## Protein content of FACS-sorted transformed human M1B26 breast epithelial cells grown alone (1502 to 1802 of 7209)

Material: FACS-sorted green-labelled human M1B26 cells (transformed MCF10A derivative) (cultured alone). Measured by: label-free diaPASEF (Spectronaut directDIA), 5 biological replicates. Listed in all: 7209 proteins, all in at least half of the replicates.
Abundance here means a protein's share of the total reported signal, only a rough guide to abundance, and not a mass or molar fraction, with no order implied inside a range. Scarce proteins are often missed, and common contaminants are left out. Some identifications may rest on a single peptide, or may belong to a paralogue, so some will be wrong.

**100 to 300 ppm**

| gene name | accession | protein |
| --- | --- | --- |
| ABHD10 | Q9NUJ1 | Palmitoyl-protein thioesterase ABHD10, mitochondrial |
| ACP1 | P24666 | Low molecular weight phosphotyrosine protein phosphatase |
| AGTRAP | Q6RW13 | Type-1 angiotensin II receptor-associated protein |
| AKR1A1 | P14550 | Aldo-keto reductase family 1 member A1 |
| ARF6 | P62330 | ADP-ribosylation factor 6 |
| ATF1 | P18846 | Cyclic AMP-dependent transcription factor ATF-1 |
| ATP6V1H | Q9UI12 | V-type proton ATPase subunit H |
| BOLA2 | Q9H3K6 | BolA-like protein 2 |
| BYSL | Q13895 | Bystin |
| C11orf98 | E9PRG8 | Uncharacterized protein C11orf98 |
| CALM1/CALM2/CALM3 | P0DP23 | Calmodulin-1 |
| CASP1 | P29466 | Caspase-1 |
| CCDC51 | Q96ER9 | Mitochondrial potassium channel |
| CD55 | P08174 | Complement decay-accelerating factor |
| CDCP1 | Q9H5V8 | CUB domain-containing protein 1 |
| CDK1 | P06493 | Cyclin-dependent kinase 1 |
| CELF1 | Q92879 | CUGBP Elav-like family member 1 |
| CLPB | Q9H078 | Mitochondrial disaggregase |
| COPS4 | Q9BT78 | COP9 signalosome complex subunit 4 |
| COPS6 | Q7L5N1 | COP9 signalosome complex subunit 6 |
| CORO7 | P57737 | Coronin-7 |
| CSTF2 | P33240 | Cleavage stimulation factor subunit 2 |
| CSTF3 | Q12996 | Cleavage stimulation factor subunit 3 |
| CTBP2 | P56545 | C-terminal-binding protein 2 |
| DDX23 | Q9BUQ8 | Probable ATP-dependent RNA helicase DDX23 |
| DRG2 | P55039 | Developmentally-regulated GTP-binding protein 2 |
| DTD1 | Q8TEA8 | D-aminoacyl-tRNA deacylase 1 |
| DUT | P33316 | Deoxyuridine 5'-triphosphate nucleotidohydrolase, mitochondrial |
| ECPAS | Q5VYK3 | Proteasome adapter and scaffold protein ECM29 |
| EIF2B4 | Q9UI10 | Translation initiation factor eIF2B subunit delta |
| EPB41L2 | O43491 | Band 4.1-like protein 2 |
| EPCAM | P16422 | Epithelial cell adhesion molecule |
| ERH | P84090 | Enhancer of rudimentary homolog |
| EXOSC10 | Q01780 | Exosome complex component 10 |
| FAM98B | Q52LJ0 | Protein FAM98B |
| FKBP10 | Q96AY3 | Peptidyl-prolyl cis-trans isomerase FKBP10 |
| GALNT2 | Q10471 | Polypeptide N-acetylgalactosaminyltransferase 2 |
| GBE1 | Q04446 | 1,4-alpha-glucan-branching enzyme |
| GCDH | Q92947 | Glutaryl-CoA dehydrogenase, mitochondrial |
| GMPPB | Q9Y5P6 | Mannose-1-phosphate guanylyltransferase catalytic subunit beta |
| GNPAT | O15228 | Dihydroxyacetone phosphate acyltransferase |
| GOLGB1 | Q14789 | Golgin subfamily B member 1 |
| GYG1 | P46976 | Glycogenin-1 |
| HEXA | P06865 | Beta-hexosaminidase subunit alpha |
| HGS | O14964 | Hepatocyte growth factor-regulated tyrosine kinase substrate |
| HMOX2 | P30519 | Heme oxygenase 2 |
| HSPBP1 | Q9NZL4 | Hsp70-binding protein 1 |
| IST1 | P53990 | IST1 homolog |
| LARS2 | Q15031 | Leucine--tRNA ligase, mitochondrial |
| LDLR | P01130 | Low-density lipoprotein receptor |
| LRBA | P50851 | Lipopolysaccharide-responsive and beige-like anchor protein |
| LSM4 | Q9Y4Z0 | U6 snRNA-associated Sm-like protein LSm4 |
| MIPEP | Q99797 | Mitochondrial intermediate peptidase |
| MPST | P25325 | 3-mercaptopyruvate sulfurtransferase |
| MRPL1 | Q9BYD6 | Large ribosomal subunit protein uL1m |
| MRPL2 | Q5T653 | Large ribosomal subunit protein uL2m |
| MRPL3 | P09001 | Large ribosomal subunit protein uL3m |
| MRPS23 | Q9Y3D9 | Small ribosomal subunit protein mS23 |
| MT-ATP6 | P00846 | ATP synthase F(0) complex subunit a |
| NAPRT | Q6XQN6 | Nicotinate phosphoribosyltransferase |
| NCK1 | P16333 | SH2/SH3 adapter protein NCK1 |
| NDUFA12 | Q9UI09 | NADH dehydrogenase [ubiquinone] 1 alpha subcomplex subunit 12 |
| NDUFAF3 | Q9BU61 | NADH dehydrogenase [ubiquinone] 1 alpha subcomplex assembly factor 3 |
| NDUFB5 | O43674 | NADH dehydrogenase [ubiquinone] 1 beta subcomplex subunit 5, mitochondrial |
| NDUFB6 | O95139 | NADH dehydrogenase [ubiquinone] 1 beta subcomplex subunit 6 |
| NFKB2 | Q00653 | Nuclear factor NF-kappa-B p100 subunit |
| NHP2 | Q9NX24 | H/ACA ribonucleoprotein complex subunit 2 |
| NOL11 | Q9H8H0 | Nucleolar protein 11 |
| NOP16 | Q9Y3C1 | Nucleolar protein 16 |
| NUP133 | Q8WUM0 | Nuclear pore complex protein Nup133 |
| PAIP1 | Q9H074 | Polyadenylate-binding protein-interacting protein 1 |
| PARVA | Q9NVD7 | Alpha-parvin |
| PGRMC2 | O15173 | Membrane-associated progesterone receptor component 2 |
| PKP2 | Q99959 | Plakophilin-2 |
| PLAA | Q9Y263 | Phospholipase A-2-activating protein |
| PLOD3 | O60568 | Multifunctional procollagen lysine hydroxylase and glycosyltransferase LH3 |
| POLR1D | P0DPB5 | Protein POLR1D, isoform 2 |
| POTEF | A5A3E0 | POTE ankyrin domain family member F |
| PPIL1 | Q9Y3C6 | Peptidyl-prolyl cis-trans isomerase-like 1 |
| PPME1 | Q9Y570 | Protein phosphatase methylesterase 1 |
| PTK2 | Q05397 | Focal adhesion kinase 1 |
| PUM3 | Q15397 | Pumilio homolog 3 |
| PURA | Q00577 | Transcriptional activator protein Pur-alpha |
| RABL6 | Q3YEC7 | Rab-like protein 6 |
| RBM26 | Q5T8P6 | RNA-binding protein 26 |
| RBM34 | P42696 | RNA-binding protein 34 |
| RBX1 | P62877 | E3 ubiquitin-protein ligase RBX1 |
| RHOG | P84095 | Rho-related GTP-binding protein RhoG |
| RPF2 | Q9H7B2 | Ribosome production factor 2 homolog |
| S100A11 | P31949 | Protein S100-A11 |
| SCARB2 | Q14108 | Lysosome membrane protein 2 |
| SCD | O00767 | Stearoyl-CoA desaturase |
| SERPINB1 | P30740 | Leukocyte elastase inhibitor |
| SGPL1 | O95470 | Sphingosine-1-phosphate lyase 1 |
| SGTA | O43765 | Small glutamine-rich tetratricopeptide repeat-containing protein alpha |
| SIGMAR1 | Q99720 | Sigma non-opioid intracellular receptor 1 |
| SNW1 | Q13573 | SNW domain-containing protein 1 |
| SNX2 | O60749 | Sorting nexin-2 |
| SNX5 | Q9Y5X3 | Sorting nexin-5 |
| SPG7 | Q9UQ90 | Mitochondrial inner membrane m-AAA protease component paraplegin |
| SPR | P35270 | Sepiapterin reductase |
| SREK1 | Q8WXA9 | Splicing regulatory glutamine/lysine-rich protein 1 |
| SRSF11 | Q05519 | Serine/arginine-rich splicing factor 11 |
| STAU1 | O95793 | Double-stranded RNA-binding protein Staufen homolog 1 |
| SULT1A3/SULT1A4 | P0DMM9 | Sulfotransferase 1A3 |
| TBCB | Q99426 | Tubulin-folding cofactor B |
| TBRG4 | Q969Z0 | FAST kinase domain-containing protein 4 |
| THEM6 | Q8WUY1 | Protein THEM6 |
| THG1L | Q9NWX6 | Probable tRNA(His) guanylyltransferase |
| TMT1A | Q9H8H3 | Thiol S-methyltransferase TMT1A |
| TP53BP1 | Q12888 | TP53-binding protein 1 |
| TPP2 | P29144 | Tripeptidyl-peptidase 2 |
| TST | Q16762 | Thiosulfate sulfurtransferase |
| UBR4 | Q5T4S7 | E3 ubiquitin-protein ligase UBR4 |
| UBTF | P17480 | Nucleolar transcription factor 1 |
| UTP15 | Q8TED0 | U3 small nucleolar RNA-associated protein 15 homolog |
| VPS26A | O75436 | Vacuolar protein sorting-associated protein 26A |
| WARS1 | P23381 | Tryptophan--tRNA ligase, cytoplasmic |
| WBP11 | Q9Y2W2 | WW domain-binding protein 11 |
| WDR5 | P61964 | WD repeat-containing protein 5 |
| XPO5 | Q9HAV4 | Exportin-5 |
| YLPM1 | P49750 | YLP motif-containing protein 1 |
| ZRANB2 | O95218 | Zinc finger Ran-binding domain-containing protein 2 |

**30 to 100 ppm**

| gene name | accession | name |
| --- | --- | --- |
| AAAS | Q9NRG9 | Aladin |
| ABI1 | Q8IZP0 | Abl interactor 1 |
| ACY1 | Q03154 | Aminoacylase-1 |
| ADRM1 | Q16186 | Proteasomal ubiquitin receptor ADRM1 |
| AGFG1 | P52594 | Arf-GAP domain and FG repeat-containing protein 1 |
| AKAP8L | Q9ULX6 | A-kinase anchor protein 8-like |
| AP1M1 | Q9BXS5 | AP-1 complex subunit mu-1 |
| AP2A2 | O94973 | AP-2 complex subunit alpha-2 |
| AP3S1 | Q92572 | AP-3 complex subunit sigma-1 |
| ARAF | P10398 | Serine/threonine-protein kinase A-Raf |
| ARF5 | P84085 | ADP-ribosylation factor 5 |
| ATP1B1 | P05026 | Sodium/potassium-transporting ATPase subunit beta-1 |
| ATP2B1 | P20020 | Plasma membrane calcium-transporting ATPase 1 |
| ATP5MF | P56134 | ATP synthase F(0) complex subunit f, mitochondrial |
| ATP6V1C1 | P21283 | V-type proton ATPase subunit C 1 |
| BANF1 | O75531 | Barrier-to-autointegration factor |
| CACHD1 | Q5VU97 | VWFA and cache domain-containing protein 1 |
| CAMK2D | Q13557 | Calcium/calmodulin-dependent protein kinase type II subunit delta |
| CARHSP1 | Q9Y2V2 | Calcium-regulated heat-stable protein 1 |
| CDC73 | Q6P1J9 | Parafibromin |
| CDK11B | P21127 | Cyclin-dependent kinase 11B |
| CDK2 | P24941 | Cyclin-dependent kinase 2 |
| CERS2 | Q96G23 | Ceramide synthase 2 |
| CHERP | Q8IWX8 | Calcium homeostasis endoplasmic reticulum protein |
| CHMP2A | O43633 | Charged multivesicular body protein 2a |
| CNOT1 | A5YKK6 | CCR4-NOT transcription complex subunit 1 |
| COPS7A | Q9UBW8 | COP9 signalosome complex subunit 7a |
| CTNNB1 | P35222 | Catenin beta-1 |
| CUL5 | Q93034 | Cullin-5 |
| CYB5R1 | Q9UHQ9 | NADH-cytochrome b5 reductase 1 |
| DAD1 | P61803 | Dolichyl-diphosphooligosaccharide--protein glycosyltransferase subunit DAD1 |
| DDX24 | Q9GZR7 | ATP-dependent RNA helicase DDX24 |
| DDX50 | Q9BQ39 | ATP-dependent RNA helicase DDX50 |
| DGKA | P23743 | Diacylglycerol kinase alpha |
| DHX16 | O60231 | Pre-mRNA-splicing factor ATP-dependent RNA helicase DHX16 |
| DHX57 | Q6P158 | Putative ATP-dependent RNA helicase DHX57 |
| DNPEP | Q9ULA0 | Aspartyl aminopeptidase |
| EDC4 | Q6P2E9 | Enhancer of mRNA-decapping protein 4 |
| EEA1 | Q15075 | Early endosome antigen 1 |
| EIF3M | Q7L2H7 | Eukaryotic translation initiation factor 3 subunit M |
| ELAVL4 | P26378 | ELAV-like protein 4 |
| ELOC | Q15369 | Elongin-C |
| EML2 | O95834 | Echinoderm microtubule-associated protein-like 2 |
| EPPK1 | P58107 | Epiplakin |
| ESYT2 | A0FGR8 | Extended synaptotagmin-2 |
| EWSR1 | Q01844 | RNA-binding protein EWS |
| EXOSC4 | Q9NPD3 | Exosome complex component RRP41 |
| EXOSC8 | Q96B26 | Exosome complex component RRP43 |
| FAH | P16930 | Fumarylacetoacetase |
| FCF1 | Q9Y324 | rRNA-processing protein FCF1 homolog |
| FKBP8 | Q14318 | Peptidyl-prolyl cis-trans isomerase FKBP8 |
| FLII | Q13045 | Protein flightless-1 homolog |
| FOXK1 | P85037 | Forkhead box protein K1 |
| GORASP2 | Q9H8Y8 | Golgi reassembly-stacking protein 2 |
| HDAC1 | Q13547 | Histone deacetylase 1 |
| HEBP2 | Q9Y5Z4 | Heme-binding protein 2 |
| HIBADH | P31937 | 3-hydroxyisobutyrate dehydrogenase, mitochondrial |
| HIBCH | Q6NVY1 | 3-hydroxyisobutyryl-CoA hydrolase, mitochondrial |
| HK2 | P52789 | Hexokinase-2 |
| HMBS | P08397 | Porphobilinogen deaminase |
| IGF2R | P11717 | Cation-independent mannose-6-phosphate receptor |
| IK | Q13123 | Protein Red |
| IL1B | P01584 | Interleukin-1 beta |
| KLC1 | Q07866 | Kinesin light chain 1 |
| KLC4 | Q9NSK0 | Kinesin light chain 4 |
| KRR1 | Q13601 | KRR1 small subunit processome component homolog |
| LARP4B | Q92615 | La-related protein 4B |
| LIN7A | O14910 | Protein lin-7 homolog A |
| LSM12 | Q3MHD2 | Protein LSM12 |
| MAK16 | Q9BXY0 | Protein MAK16 homolog |
| MAPRE3 | Q9UPY8 | Microtubule-associated protein RP/EB family member 3 |
| MCMBP | Q9BTE3 | Mini-chromosome maintenance complex-binding protein |
| METAP1 | P53582 | Methionine aminopeptidase 1 |
| MFSD10 | Q14728 | Major facilitator superfamily domain-containing protein 10 |
| MGST3 | O14880 | Glutathione S-transferase 3, mitochondrial |
| MPDU1 | O75352 | Mannose-P-dolichol utilization defect 1 protein |
| MRE11 | P49959 | Double-strand break repair protein MRE11 |
| MRPL10 | Q7Z7H8 | Large ribosomal subunit protein uL10m |
| MRPL19 | P49406 | Large ribosomal subunit protein bL19m |
| MRPL48 | Q96GC5 | Large ribosomal subunit protein mL48 |
| MRPL53 | Q96EL3 | Large ribosomal subunit protein mL53 |
| MRPS10 | P82664 | Small ribosomal subunit protein uS10m |
| MRPS18A | Q9NVS2 | Large ribosomal subunit protein mL66 |
| MRPS25 | P82663 | Small ribosomal subunit protein mS25 |
| MRPS35 | P82673 | Small ribosomal subunit protein mS35 |
| MT-ND1 | P03886 | NADH-ubiquinone oxidoreductase chain 1 |
| MYO1D | O94832 | Unconventional myosin-Id |
| MYO1F | O00160 | Unconventional myosin-If |
| NCAM2 | O15394 | Neural cell adhesion molecule 2 |
| NCKAP1 | Q9Y2A7 | Nck-associated protein 1 |
| NDRG3 | Q9UGV2 | Protein NDRG3 |
| NDUFAF4 | Q9P032 | NADH dehydrogenase [ubiquinone] 1 alpha subcomplex assembly factor 4 |
| NDUFS6 | O75380 | NADH dehydrogenase [ubiquinone] iron-sulfur protein 6, mitochondrial |
| NDUFV2 | P19404 | NADH dehydrogenase [ubiquinone] flavoprotein 2, mitochondrial |
| NME2P1 | O60361 | Putative nucleoside diphosphate kinase |
| NME3 | Q13232 | Nucleoside diphosphate kinase 3 |
| NOC4L | Q9BVI4 | Nucleolar complex protein 4 homolog |
| NOL6 | Q9H6R4 | Nucleolar protein 6 |
| NR3C1 | P04150 | Glucocorticoid receptor |
| NUCB1 | Q02818 | Nucleobindin-1 |
| NUDCD2 | Q8WVJ2 | NudC domain-containing protein 2 |
| NUP155 | O75694 | Nuclear pore complex protein Nup155 |
| NUP85 | Q9BW27 | Nuclear pore complex protein Nup85 |
| NXF1 | Q9UBU9 | Nuclear RNA export factor 1 |
| OXSR1 | O95747 | Serine/threonine-protein kinase OSR1 |
| PCBD1 | P61457 | Pterin-4-alpha-carbinolamine dehydratase |
| PFDN2 | Q9UHV9 | Prefoldin subunit 2 |
| PITHD1 | Q9GZP4 | PITH domain-containing protein 1 |
| PITPNA | Q00169 | Phosphatidylinositol transfer protein alpha isoform |
| POLR2B | P30876 | DNA-directed RNA polymerase II subunit RPB2 |
| PPP6C | O00743 | Serine/threonine-protein phosphatase 6 catalytic subunit |
| PRPF4 | O43172 | U4/U6 small nuclear ribonucleoprotein Prp4 |
| PRPF6 | O94906 | Pre-mRNA-processing factor 6 |
| PRPSAP2 | O60256 | Phosphoribosyl pyrophosphate synthase-associated protein 2 |
| PSMC3 | P17980 | 26S proteasome regulatory subunit 6A |
| PTER | Q96BW5 | N-acetyltaurine hydrolase |
| PTGFRN | Q9P2B2 | Prostaglandin F2 receptor negative regulator |
| PTK7 | Q13308 | Inactive tyrosine-protein kinase 7 |
| PTRH2 | Q9Y3E5 | Peptidyl-tRNA hydrolase 2, mitochondrial |
| PUM2 | Q8TB72 | Pumilio homolog 2 |
| PUS1 | Q9Y606 | Pseudouridylate synthase 1 homolog |
| RAB1B | Q9H0U4 | Ras-related protein Rab-1B |
| RAB22A | Q9UL26 | Ras-related protein Rab-22A |
| RAB5A | P20339 | Ras-related protein Rab-5A |
| RAC2 | P15153 | Ras-related C3 botulinum toxin substrate 2 |
| RANBP3 | Q9H6Z4 | Ran-binding protein 3 |
| RAVER1 | Q8IY67 | Ribonucleoprotein PTB-binding 1 |
| RBM10 | P98175 | RNA-binding protein 10 |
| RFC4 | P35249 | Replication factor C subunit 4 |
| RHEB | Q15382 | GTP-binding protein Rheb |
| RPRD1B | Q9NQG5 | Regulation of nuclear pre-mRNA domain-containing protein 1B |
| RRP15 | Q9Y3B9 | RRP15-like protein |
| RTF1 | Q92541 | RNA polymerase-associated protein RTF1 homolog |
| SART1 | O43290 | U4/U6.U5 tri-snRNP-associated protein 1 |
| SCAMP3 | O14828 | Secretory carrier-associated membrane protein 3 |
| SEC14L2 | O76054 | SEC14-like protein 2 |
| SERPINB6 | P35237 | Serpin B6 |
| SETD7 | Q8WTS6 | Histone-lysine N-methyltransferase SETD7 |
| SLC35B2 | Q8TB61 | Adenosine 3'-phospho 5'-phosphosulfate transporter 1 |
| SMNDC1 | O75940 | Survival of motor neuron-related-splicing factor 30 |
| SPCS1 | Q9Y6A9 | Signal peptidase complex subunit 1 |
| SPCS3 | P61009 | Signal peptidase complex subunit 3 |
| SRPK2 | P78362 | SRSF protein kinase 2 |
| STAT1 | P42224 | Signal transducer and activator of transcription 1-alpha/beta |
| SYPL1 | Q16563 | Synaptophysin-like protein 1 |
| TACO1 | Q9BSH4 | Translational activator of cytochrome c oxidase 1 |
| TAPBP | O15533 | Tapasin |
| TBCE | Q15813 | Tubulin-specific chaperone E |
| TCAF2 | A6NFQ2 | TRPM8 channel-associated factor 2 |
| TEX10 | Q9NXF1 | Testis-expressed protein 10 |
| THOC1 | Q96FV9 | THO complex subunit 1 |
| TM9SF2 | Q99805 | Transmembrane 9 superfamily member 2 |
| TM9SF3 | Q9HD45 | Transmembrane 9 superfamily member 3 |
| TMEM11 | P17152 | Transmembrane protein 11, mitochondrial |
| TMOD3 | Q9NYL9 | Tropomodulin-3 |
| TOP2A | P11388 | DNA topoisomerase 2-alpha |
| TOR1AIP1 | Q5JTV8 | Torsin-1A-interacting protein 1 |
| TRA2A | Q13595 | Transformer-2 protein homolog alpha |
| TUSC1 | Q2TAM9 | Tumor suppressor candidate gene 1 protein |
| UBE2O | Q9C0C9 | (E3-independent) E2 ubiquitin-conjugating enzyme |
| UBE2Z | Q9H832 | Ubiquitin-conjugating enzyme E2 Z |
| UBXN1 | Q04323 | UBX domain-containing protein 1 |
| UPP1 | Q16831 | Uridine phosphorylase 1 |
| UTP11 | Q9Y3A2 | Probable U3 small nucleolar RNA-associated protein 11 |
| UTP14A | Q9BVJ6 | U3 small nucleolar RNA-associated protein 14 homolog A |
| UTP4 | Q969X6 | U3 small nucleolar RNA-associated protein 4 homolog |
| UTP6 | Q9NYH9 | U3 small nucleolar RNA-associated protein 6 homolog |
| VAPA | Q9P0L0 | Vesicle-associated membrane protein-associated protein A |
| VASP | P50552 | Vasodilator-stimulated phosphoprotein |
| VKORC1L1 | Q8N0U8 | Vitamin K epoxide reductase complex subunit 1-like protein 1 |
| VPS4B | O75351 | Vacuolar protein sorting-associated protein 4B |
| VTA1 | Q9NP79 | Vacuolar protein sorting-associated protein VTA1 homolog |
| WDR55 | Q9H6Y2 | WD repeat-containing protein 55 |
| XPNPEP1 | Q9NQW7 | Xaa-Pro aminopeptidase 1 |
| XPNPEP3 | Q9NQH7 | Xaa-Pro aminopeptidase 3 |
| YES1 | P07947 | Tyrosine-protein kinase Yes |
| ZC3HAV1 | Q7Z2W4 | Zinc finger CCCH-type antiviral protein 1 |
| ZNF207 | O43670 | BUB3-interacting and GLEBS motif-containing protein ZNF207 |